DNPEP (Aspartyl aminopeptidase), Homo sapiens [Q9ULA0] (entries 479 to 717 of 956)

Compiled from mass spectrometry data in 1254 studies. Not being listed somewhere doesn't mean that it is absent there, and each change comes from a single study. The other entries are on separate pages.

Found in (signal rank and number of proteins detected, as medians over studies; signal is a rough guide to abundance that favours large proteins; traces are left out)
skin fibroblasts — no. 1700 of 4100 (9 studies, middle half 1100 to 2200)
A431/CCKBR cells — no. 1500 of 3500 (1 study)
brainstem — no. 1600 of 4000 (1 study)
umbilical vein endothelial cells — no. 2000 of 5600 (4 studies, 1200 to 2700)
iPSC-derived cardiomyocytes — no. 2000 of 6100 (6 studies, 1200 to 3200)
A549 cells — no. 2200 of 6900 (21 studies, middle half 1800 to 2700)
HCCLM3 cells — no. 2000 of 5800 (1 study)
CA1 region of hippocampus — no. 1900 of 5300 (1 study)
granulosa cells — no. 1800 of 4600 (3 studies, 1000 to 1900)
SKOV3-IP1 cells — no. 2100 of 6300 (1 study)
placental villi (Homo sapiens with Zika virus) — no. 1500 of 3200 (1 study)
cortical organoids — no. 1800 of 4900 (4 studies, 1300 to 2900)
epidermis of skin equivalent — no. 1600 of 3700 (1 study)
EBC-1 cells — no. 2200 of 7100 (1 study)
rectal cancer — no. 1700 of 4000 (1 study)
ARPE-19 cells — no. 2100 of 6600 (2 studies, 2100 to 2200)
DU145 cells — no. 2100 of 6200 (2 studies, 1900 to 2300)
T2 cells — no. 1800 of 4700 (1 study)
SK-OV-3 cells — no. 1800 of 4400 (4 studies, 1300 to 2200)
neutrophils — no. 1700 of 3900 (2 studies, 1400 to 1900)
acute myeloid leukemia cells — no. 1700 of 4300 (1 study)
JJN-3 cells — no. 2400 of 8400 (1 study)
endothelial cells — no. 1700 of 4300 (1 study)
NCI-H660 cells — no. 2600 of 9500 (1 study)
pancreatic cancer cells — no. 2100 of 6300 (3 studies, 1500 to 2200)
HEL cells — no. 2000 of 5500 (1 study)
type 2 skeletal muscle fibers — no. 1200 of 1900 (1 study)
NCI-H1568 cells — no. 2300 of 7200 (1 study)
WI-38 cells — no. 1300 of 2500 (1 study)
platelets — no. 1600 of 3500 (4 studies, 1500 to 2000)
sensorimotor cortex — no. 1500 of 3200 (1 study)
vertebra bone marrow — no. 2000 of 5400 (1 study)
HPNE cells — no. 1900 of 4900 (1 study)
Caki-1 cells — no. 1400 of 2800 (2 studies, 1200 to 1600)
ovarian clear cell carcinoma cells — no. 2100 of 6100 (1 study)
MIA PaCa-2 cells — no. 2000 of 5600 (10 studies, middle half 1800 to 2700)
A549 cells (Homo sapiens with Influenza A virus) — no. 2300 of 7100 (4 studies, 2000 to 3000)
double-positive cells — no. 2100 of 5800 (1 study)
THP-1 cells (Homo sapiens with Mycobacterium marinum) — no. 1500 of 3100 (1 study)
mature monocyte-derived dendritic cells (Homo sapiens with human herpesvirus 1) — no. 1700 of 3800 (1 study)
entorhinal cortex — no. 1900 of 4800 (1 study)
OV81.2 cells — no. 2300 of 7200 (1 study)
PL-21 cells — no. 2100 of 5700 (1 study)
feces (microbial community with Homo sapiens) — no. 1500 of 3000 (1 study)
RPTEC/TERT1 cells — no. 1600 of 3300 (2 studies, 1400 to 1700)
H4 neuroglioma cells — no. 1600 of 3500 (1 study)
neurons — no. 2100 of 5800 (1 study)
786-O cells — no. 1100 of 1600 (1 study)
A549-ACE2 cells (Homo sapiens with Severe acute respiratory syndrome-related coronavirus) — no. 2100 of 5700 (1 study)
H1975 cells — no. 1500 of 3000 (1 study)
iPSC-derived macrophages — no. 1900 of 4500 (4 studies, 1500 to 1900)
cerebellum — no. 1600 of 3500 (4 studies, 1300 to 1900)
trophectoderm stem cells — no. 1500 of 3000 (1 study)
mesangial cells — no. 2300 of 6800 (1 study)
SW620 cells — no. 2300 of 6700 (4 studies, 2000 to 3400)
HPB-ALL cells — no. 1600 of 3200 (1 study)
PEER cells — no. 1600 of 3400 (1 study)
LGG275 astrocytoma cells — no. 2000 of 5300 (1 study)
glioma stem cells — no. 2300 of 7000 (3 studies, 980 to 2300)
A549-ACE2 cells (Homo sapiens with Severe acute respiratory syndrome coronavirus 2) — no. 2100 of 5700 (3 studies, 2000 to 2900)
mammary xenograft tumor (Homo sapiens with Mus musculus) — no. 2500 of 8100 (1 study)
A673 cells — no. 2200 of 5900 (2 studies, 2000 to 2300)
pleura — no. 2100 of 5500 (1 study)
kidney organoids — no. 1800 of 3800 (2 studies, 1200 to 2300)
AC16 cells — no. 2300 of 6500 (2 studies, 1800 to 2800)
A375 cells — no. 2200 of 6100 (11 studies, middle half 1700 to 2600)
pancreatic neuroendocrine neoplasm — no. 2400 of 7000 (1 study)
H1792 cells — no. 1500 of 2900 (1 study)
Hep3B2.1-7 cells — no. 2300 of 6600 (1 study)
monocytes (Homo sapiens with Zika virus) — no. 1500 of 2800 (1 study)
CFPAC-1 cells — no. 1400 of 2300 (1 study)
carotid atherosclerotic plaque — no. 1900 of 4400 (1 study)
paraganglioma — no. 1700 of 3500 (1 study)
fibroblasts (Homo sapiens with human cytomegalovirus) — no. 2300 of 6600 (1 study)
coronary artery endothelial cells — no. 2000 of 4700 (3 studies, 1600 to 2100)
brain microvascular endothelial cells — no. 2000 of 5100 (4 studies, 1800 to 2700)
olfactory neuroepithelial cells — no. 1500 of 2900 (1 study)
induced pluripotent stem cells — no. 2500 of 7700 (14 studies, middle half 2000 to 3600)
monocytes — no. 1500 of 2900 (4 studies, 1500 to 1800)
myoblasts (Homo sapiens with Zika virus) — no. 1600 of 3300 (1 study)
RPMI-8226 cells — no. 2300 of 6200 (2 studies, 1800 to 2700)
mesenchymal stem cells — no. 2000 of 4800 (4 studies, 1800 to 2500)
cardiac fibroblasts — no. 1800 of 3900 (1 study)
LM2 cells — no. 2500 of 7400 (1 study)
esophageal epithelium — no. 1500 of 2500 (1 study)
BE(2)-C cells — no. 2500 of 7400 (1 study)
SGBS preadipocytes — no. 1500 of 2600 (1 study)
A549-ACE2 cells — no. 2200 of 5700 (3 studies, 2200 to 2900)
CHME3 cells — no. 1800 of 3800 (1 study)
perirhinal cortex — no. 2100 of 4900 (1 study)
HEK293A cells — no. 1900 of 4400 (1 study)
myotubes — no. 2000 of 4800 (1 study)
myoblasts — no. 1700 of 3400 (1 study)
ascending colon — no. 1400 of 2300 (1 study)
blood — no. 1400 of 2200 (2 studies, 620 to 2100)
air-liquid interface bronchial epithelial cultures (Homo sapiens with Rhinovirus C) — no. 1300 of 1900 (1 study)
skeletal muscle myotubes — no. 1700 of 3400 (2 studies, 1400 to 2000)
decidua — no. 1300 of 1900 (1 study)
hippocampus — no. 1900 of 4200 (3 studies, 1700 to 2800)
HEK293T cells (Homo sapiens with Severe acute respiratory syndrome coronavirus 2) — no. 2200 of 5200 (1 study)
Huh7 cells (Homo sapiens with Severe acute respiratory syndrome coronavirus 2) — no. 2300 of 5900 (2 studies, 1800 to 2800)
pancreatic cancer cell lines — no. 1800 of 3500 (1 study)
brainstem organoids — no. 1600 of 3000 (1 study)
coronary artery smooth muscle cells — no. 1900 of 4000 (1 study)
MelJuSo cells — no. 2500 of 6700 (1 study)
Burkitt lymphoma tumor — no. 2100 of 4900 (1 study)
pancreatic duct-like organoids — no. 2200 of 5200 (2 studies, 1900 to 2400)
cancer cell lines — no. 2500 of 6900 (2 studies, 1800 to 3200)
pluripotent stem cell-derived neurons — no. 1900 of 4100 (1 study)
epithelial cells — no. 1600 of 2900 (1 study)
Tig120 fibroblasts — no. 1800 of 3500 (1 study)
cervical squamous cell carcinoma cells — no. 2400 of 6300 (1 study)
MUTZ-3 cells — no. 2000 of 4200 (1 study)
KYSE-270 cells — no. 2800 of 8300 (1 study)
fibroblasts (Homo sapiens with Murine respirovirus) — no. 2600 of 7300 (1 study)
iPSC-derived cardioids — no. 2100 of 4600 (1 study)
HEK293 cells — no. 2500 of 6700 (36 studies, middle half 2000 to 3100)
HMC3 cells — no. 2800 of 8100 (2 studies, 1900 to 3700)
Huh7 xenograft tumor (Homo sapiens with Mus musculus) — no. 2000 of 4400 (1 study)
MDA-MB-231 cells — no. 2200 of 4900 (29 studies, middle half 1500 to 2400)
blood neutrophils — no. 2000 of 4200 (4 studies, 830 to 3100)
fibroblasts — no. 2600 of 6800 (5 studies, 1700 to 4500)
bone marrow — no. 1900 of 3800 (2 studies, 1100 to 2800)
embryonic stem cells — no. 2700 of 7200 (5 studies, 1900 to 4500)
HFFF-TERT fibroblasts — no. 2600 of 6900 (2 studies, 2100 to 3000)
dermal lymphatic endothelial cells — no. 2100 of 4600 (1 study)
A549 cells (Homo sapiens with Influenza B virus) — no. 2300 of 5300 (1 study)
iPSC-derived neuronal cells — no. 2700 of 7600 (1 study)
neural progenitor cells — no. 2500 of 6500 (4 studies, 760 to 4700)
92-1 cells — no. 1700 of 2900 (1 study)
QBI-293 cells — no. 2600 of 7000 (1 study)
PC-3 and PC-3M cells — no. 1600 of 2600 (1 study)
U1 cells (Homo sapiens with Human immunodeficiency virus 1) — no. 2500 of 6400 (1 study)
tumor — no. 2500 of 6200 (1 study)
keratinocytes — no. 2000 of 4100 (6 studies, 1300 to 2200)
premotor cortex — no. 1900 of 3700 (1 study)
Flp-In T-REx 293 cells — no. 2900 of 8300 (1 study)
P12-ICHIKAWA cells — no. 1800 of 3300 (1 study)
LNCaP AI cells — no. 2600 of 6700 (1 study)
Huh7 cells — no. 2700 of 7400 (9 studies, middle half 1900 to 3100)
HEK293T cells — no. 2400 of 5600 (35 studies, middle half 1900 to 2800)
RH36 cells — no. 2100 of 4300 (1 study)
HUVEC — no. 2600 of 6500 (5 studies, 1400 to 3700)
RPE1 cells — no. 2000 of 3800 (4 studies, 1500 to 2100)
iPSC-derived midbrain dopaminergic neurons — no. 2600 of 6800 (2 studies, 2600 to 2700)
stem cell-derived cerebral organoids — no. 2400 of 5600 (1 study)
triple-negative breast cancer cells — no. 1500 of 2300 (1 study)
HEK293 Flp-In cells — no. 2900 of 8400 (1 study)
HFFF-TERT fibroblasts (Homo sapiens with Vaccinia virus) — no. 2700 of 6900 (2 studies, 2300 to 3100)
lung microvascular endothelial cells — no. 2200 of 4600 (1 study)
143B cells — no. 2200 of 4500 (1 study)
valve interstitial cells — no. 2800 of 7600 (1 study)
iPSC-derived astrocytes — no. 2700 of 6800 (4 studies, 1600 to 3300)
neuroepithelial stem cells — no. 1800 of 3200 (1 study)
Patu-T cells — no. 1700 of 2800 (1 study)
luminal progenitor cells — no. 2500 of 5800 (1 study)
induced hepatocytes — no. 2500 of 5900 (1 study)
3D bone model — no. 1900 of 3300 (1 study)
VL-17A cells — no. 2600 of 6100 (1 study)
293T cells (Homo sapiens with Severe acute respiratory syndrome coronavirus 2) — no. 2900 of 7600 (1 study)
hESC-derived organoids — no. 2800 of 7200 (1 study)
KM12 cells — no. 2400 of 5500 (2 studies, 1800 to 3100)
H1944 cells — no. 1700 of 2700 (1 study)
RD cells (Homo sapiens with Enterovirus A71) — no. 1700 of 2600 (1 study)
bone marrow mesenchymal progenitor cells — no. 1900 of 3500 (1 study)
hematopoietic stem cells — no. 2000 of 3500 (1 study)
ALL-SIL cells — no. 1900 of 3300 (1 study)
HMEC-1 cells — no. 1900 of 3300 (1 study)
SK-N-BE(2) cells — no. 2700 of 6600 (2 studies, 1500 to 3900)
SupT1 cells — no. 1600 of 2300 (1 study)
trophectoderm-like cells — no. 3100 of 8600 (1 study)
tumor-associated macrophages — no. 2300 of 4700 (2 studies, 990 to 3600)
HCT-15 cells — no. 2600 of 5900 (2 studies, 1800 to 3300)
NCI-H23 cells — no. 2500 of 5400 (2 studies, 1200 to 3700)
K029A cells — no. 2700 of 6600 (1 study)
SiHa cells (Homo sapiens with Human papillomavirus type 16) — no. 2100 of 3900 (1 study)
HAP1 cells — no. 2800 of 7000 (10 studies, middle half 2400 to 3100)
substantia nigra — no. 2400 of 5000 (2 studies, 1900 to 2900)
astrocytes — no. 2100 of 4000 (3 studies, 1300 to 3400)
Ishikawa cells — no. 2500 of 5400 (2 studies, 1700 to 3200)
cardiac organoids — no. 2500 of 5200 (2 studies, 1600 to 3300)
HFFF2 cells (Homo sapiens with Human betaherpesvirus 5) — no. 2800 of 6800 (1 study)
QH cells — no. 2000 of 3500 (1 study)
iPSC-derived cardiac cells — no. 2800 of 6800 (1 study)
293T cells — no. 3000 of 7600 (1 study)
aortic smooth muscle cells — no. 2500 of 5300 (1 study)
RCC4 cells — no. 2700 of 6300 (1 study)
HT-1080 cells — no. 2400 of 5000 (5 studies, 1900 to 4200)
pluripotent stem cells — no. 2600 of 5600 (1 study)
ECRF24 cells — no. 2000 of 3300 (1 study)
iPSC-derived astrocytes (Homo sapiens with JC polyomavirus) — no. 3000 of 7600 (1 study)
neural stem cells — no. 3200 of 8400 (2 studies, 2700 to 3600)
SeAx cells — no. 2000 of 3500 (1 study)
low-grade serous ovarian carcinoma cell lines — no. 2600 of 5500 (1 study)
T-REx-293 cells — no. 2900 of 7100 (2 studies)
MO3.13 cells — no. 2000 of 3200 (1 study)
dorsolateral prefrontal cortex — no. 1900 of 2800 (1 study)
cultured breast cell line — no. 2900 of 6900 (1 study)
trophoblast stem cells — no. 2500 of 5200 (2 studies, 2300 to 2800)
podocytes — no. 1900 of 2900 (1 study)
HFFF2 cells — no. 2900 of 6700 (1 study)
sonicate fluid — no. 1900 of 2700 (1 study)
glioblastoma stem cells — no. 2100 of 3400 (1 study)
HSB-2 cells — no. 2100 of 3300 (1 study)
A549 cells (Homo sapiens with Human adenovirus C serotype 5) — no. 2700 of 5600 (1 study)
U937 cells — no. 2600 of 5400 (6 studies, 1700 to 3200)
A375R cells — no. 2700 of 5600 (1 study)
HK-2 cells — no. 2500 of 4600 (2 studies, 1800 to 3100)
C-28/I2 cells — no. 2200 of 3800 (1 study)
dentate gyrus — no. 2500 of 4900 (1 study)
AC16 cells (Homo sapiens with Severe acute respiratory syndrome coronavirus 2) — no. 2400 of 4400 (1 study)
HFFF-TERT fibroblasts (Homo sapiens with Human betaherpesvirus 5) — no. 3100 of 7000 (2 studies, 3000 to 3100)
T-ALL cells — no. 3200 of 7500 (1 study)
Huh7 cells (Homo sapiens with SARS coronavirus) — no. 3000 of 6500 (1 study)
UM-UC-3 cells — no. 2400 of 4100 (2 studies, 1900 to 2800)
proximal tubular epithelial cells — no. 3000 of 6400 (1 study)
blood platelets — no. 2300 of 3700 (2 studies, 2000 to 2500)
OVCAR-8 cells — no. 3000 of 6300 (2 studies, 2900 to 3100)
glioblastoma tumor — no. 2100 of 3100 (1 study)
temporal cortex — no. 2600 of 4800 (2 studies, 2200 to 3000)
A549-hACE2 cells (Homo sapiens with Severe acute respiratory syndrome coronavirus 2) — no. 3100 of 6700 (1 study)
A549-hACE2 cells — no. 3100 of 6700 (1 study)
prostate cancer cells — no. 3500 of 8400 (2 studies, 2500 to 4500)
1BR3-hTERT cells — no. 3300 of 7400 (1 study)
low-grade serous ovarian cancer cells — no. 2200 of 3400 (1 study)
MEL202 R625G-DEG cells — no. 3400 of 7900 (1 study)
A1847 cells — no. 2600 of 4400 (1 study)
differentiated neural progenitor cells — no. 3000 of 5900 (1 study)
HGEK-16 gingival keratinocytes (Homo sapiens with Aggregatibacter actinomycetemcomitans) — no. 2300 of 3300 (1 study)
diffuse intrinsic pontine glioma cells — no. 2300 of 3300 (1 study)
22Rv1 cells — no. 3100 of 6300 (4 studies, 2400 to 5100)
iPSC-derived cortical neurons — no. 2900 of 5500 (2 studies, 2200 to 3700)
MKL-1 cells (Homo sapiens with Merkel cell polyomavirus) — no. 2500 of 3900 (1 study)
A549 cells (Homo sapiens with Severe acute respiratory syndrome coronavirus 2) — no. 2700 of 4500 (3 studies, 1800 to 2900)
OMM2.5 cells — no. 2300 of 3400 (1 study)
H9 embryonic stem cells — no. 2800 of 4600 (1 study)
SK-N-BE(2)-C cells — no. 2800 of 4700 (1 study)
embryoid bodies — no. 3500 of 7200 (1 study)
WaGa cells (Homo sapiens with Merkel cell polyomavirus) — no. 2600 of 4000 (1 study)